**Phosphatidylethanolamine and ceramide species in cerebrum of female mice with adult-onset sulfatide deficiency**

Sulfatide is a myelin glycosphingolipid made by cerebroside sulfotransferase (CST) in oligodendrocytes. Here the floxed CST gene was deleted in adult myelinating cells with a tamoxifen-inducible Plp1-CreERT driver. Cerebrum from female Cre-positive mice was compared with Cre-negative littermate controls. Lipids were measured in negative ion mode, which mainly captures phosphatidylethanolamine (PE) and ceramide species.

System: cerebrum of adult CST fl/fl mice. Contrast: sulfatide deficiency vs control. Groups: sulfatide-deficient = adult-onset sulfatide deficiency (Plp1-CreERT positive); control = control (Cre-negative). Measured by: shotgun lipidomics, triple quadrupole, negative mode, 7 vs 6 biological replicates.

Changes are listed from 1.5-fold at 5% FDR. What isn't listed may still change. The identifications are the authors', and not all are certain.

Of 34 compounds compared, none was higher and 6 lower in “sulfatide-deficient” than in “control”.

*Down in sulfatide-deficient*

| name | factor | consistent replicates |
| --- | --- | --- |
| PE P-20:1/18:1 or PE P-18:1/20:1 | 1.8-fold | 7/7 |
| PE P-18:1/20:0 | 1.7-fold | 7/7 |
| PE O-18:0/18:1 | 1.7-fold | 7/7 |
| PE 18:0/18:1 or PE 16:0/20:1 | 1.6-fold | 7/7 |
| PE P-18:1/18:1 or PE P-18:0/18:2 or PE P-16:0/20:2 | 1.5-fold | 7/7 |
| PE P-18:0/18:1 or PE P-16:0/20:1 | 1.5-fold | 7/7 |

The species that fall are mostly ether-linked and plasmalogen PE carrying 18:1, 20:0 or 20:1 chains, a composition typical of myelin membranes.